# yhhT, Putative transport protein YhhT, Escherichia coli

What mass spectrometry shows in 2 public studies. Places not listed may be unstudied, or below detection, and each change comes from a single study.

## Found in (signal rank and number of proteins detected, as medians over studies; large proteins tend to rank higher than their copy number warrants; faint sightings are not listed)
  biofilm; #1200 of 2500 (1 study)

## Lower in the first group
  periplasmic hGH production (Hbp signal peptide) vs empty vector, in Escherichia coli W3110 Δrha cells carrying a rhamnose-inducible expression vector, grown in LB: quantified only in empty vector (n=3)
  periplasmic hGH production (OmpA signal peptide) vs empty vector, in Escherichia coli W3110 Δrha cells carrying a rhamnose-inducible expression vector, grown in LB: quantified only in empty vector (n=3)